Title: Rattus norvegicus Wdr37 – WD repeat-containing protein 37

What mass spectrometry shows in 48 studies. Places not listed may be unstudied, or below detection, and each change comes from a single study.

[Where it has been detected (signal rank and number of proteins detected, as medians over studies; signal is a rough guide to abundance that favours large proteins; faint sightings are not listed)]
medial prefrontal cortex [#440 of 4500 (1 study)]
INS-1E cells [#1200 of 10000 (1 study)]
blood [#520 of 1400 (1 study)]
medial amygdala [#960 of 4500 (1 study)]
hippocampus [#1000 of 4800 (7 studies, 820 to 1400)]
nucleus accumbens [#1200 of 5900 (2 studies, 340 to 2000)]
neocortex [#880 of 3300 (1 study)]
spinal dorsal horn [#640 of 1700 (1 study)]
brain [#980 of 3300 (5 studies, 690 to 1400)]
frontal cortex [#1500 of 5800 (2 studies, 730 to 2200)]
spermatids [#1300 of 4200 (1 study)]
visual cortex [#1000 of 1900 (1 study)]
cortical neurons [#1400 of 3300 (2 studies, 1200 to 1500)]
spermatocytes [#1600 of 4300 (1 study)]
testis [#2100 of 5600 (1 study)]
neurointermediate lobe of pituitary [#2400 of 7400 (2 studies)]
cerebellum molecular layer [#2100 of 5100 (1 study)]
spinal cord [#2500 of 6700 (2 studies, 2400 to 2700)]
kidney [#2700 of 7300 (3 studies, 2500 to 2800)]
Sertoli cells [#2300 of 4400 (1 study)]
INS-1 cells [#2500 of 5000 (1 study)]
cardiomyocytes [#2600 of 5500 (1 study)]
right atrium [#2800 of 5700 (1 study)]
heart [#2700 of 5500 (4 studies, 2100 to 3200)]
lung [#3200 of 7600 (2 studies, 2800 to 3700)]
cerebellar white matter [#2600 of 4900 (1 study)]
cultured neuronal cells [#3000 of 6300 (1 study)]
left ventricle [#2800 of 5400 (1 study)]
skeletal muscle [#2300 of 3400 (1 study)]
right ventricle [#2900 of 5300 (1 study)]
heart left ventricle [#2500 of 3900 (1 study)]
NR8383 cells [#3200 of 6000 (1 study)]
cerebral cortex [#2600 of 3900 (1 study)]
left atrium [#3100 of 5600 (1 study)]
primitive heart tube [#3600 of 7100 (1 study)]
glomerulus [#3400 of 6200 (1 study)]
submandibular gland [#3200 of 4700 (1 study)]
kidney tubules [#3600 of 5900 (1 study)]
heart primordium [#4100 of 7200 (1 study)]

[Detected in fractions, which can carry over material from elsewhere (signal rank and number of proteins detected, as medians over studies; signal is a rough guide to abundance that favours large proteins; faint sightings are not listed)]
INS-1E cells, cytoplasm [#710 of 6800 (1 study)]
brain, synaptic vesicles [#550 of 3200 (1 study)]
INS-1E cells, membranes [#2400 of 9300 (1 study)]

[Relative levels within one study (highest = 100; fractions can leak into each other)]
fractions of INS-1E cells: cytoplasm 100, whole 37, membranes 13, nucleus 6

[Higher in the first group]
1 day of differentiation vs undifferentiated myoblasts [membrane-enriched fraction of rat L6 myoblast cell line differentiated into myotubes]: 1.3x (n=3)
3 days of differentiation vs undifferentiated myoblasts [membrane-enriched fraction of rat L6 myoblast cell line differentiated into myotubes]: 1.6x (n=3)
7-day myotubes vs undifferentiated myoblasts [membrane-enriched fraction of rat L6 myoblast cell line differentiated into myotubes]: 2.2x (n=3)

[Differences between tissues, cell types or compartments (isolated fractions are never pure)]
synaptic vesicle fraction vs synaptosome fraction [Rattus norvegicus brain]: 1.7x lower (n=3)
brain vs liver [Rattus norvegicus]: quantified only in brain (n=3)
cytoplasm vs total lysate [Rattus norvegicus INS-1E cells]: 2x higher (n=3)
membrane fraction vs total lysate [Rattus norvegicus INS-1E cells]: 3.3x lower (n=3)
nucleus vs total lysate [Rattus norvegicus INS-1E cells]: 6.1x lower (n=3)
testis vs kidney [Rattus norvegicus]: 1.7x higher (n=4)

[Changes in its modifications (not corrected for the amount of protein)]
S20 phosphorylation (D3ZQ02): TPA vs untreated [differentiated rat L6 myotubes]: 6.2x higher (n=3)
S22 phosphorylation (D3ZQ02): hyperosmotic stress vs untreated [differentiated rat L6 myotubes]: 17x higher (n=3)
S24 phosphorylation (D3ZQ02): TPA vs untreated [differentiated rat L6 myotubes]: 8.6x higher (n=3)